UQCRFS1 (Cytochrome b-c1 complex subunit Rieske, mitochondrial), Chlorocebus sabaeus

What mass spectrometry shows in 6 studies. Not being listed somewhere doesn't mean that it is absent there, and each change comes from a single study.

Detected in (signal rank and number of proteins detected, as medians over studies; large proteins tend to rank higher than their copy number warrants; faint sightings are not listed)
- COS-7 cells [#630 of 7900 (1 study)]
- Vero E6 cells [#610 of 5100 (2 studies, 340 to 880)]
- Vero E6 cells (Chlorocebus sabaeus with Severe acute respiratory syndrome coronavirus 2) [#580 of 1600 (5 studies, 370 to 880)]